# Zea mays Lipoxygenase (lipoxygenase)

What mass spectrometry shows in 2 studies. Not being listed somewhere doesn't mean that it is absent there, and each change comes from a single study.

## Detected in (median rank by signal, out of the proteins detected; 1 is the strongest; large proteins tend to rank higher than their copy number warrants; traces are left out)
- root	rank 1500 of 5200 (1 study)

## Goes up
- callus induced in culture from immature zygotic embryos of maize Tuxpeño VS-535 vs immature zygotic embryos of maize Tuxpeño VS-535 | callus induced from immature embryo (one month) vs immature embryo | quantified only in Callus from immature (n=3)
- callus induced in culture from mature zygotic embryos of maize Tuxpeño VS-535 vs mature zygotic embryos of maize Tuxpeño VS-535 | callus induced from mature embryo (one month) vs mature embryo | quantified only in Callus from mature (n=3)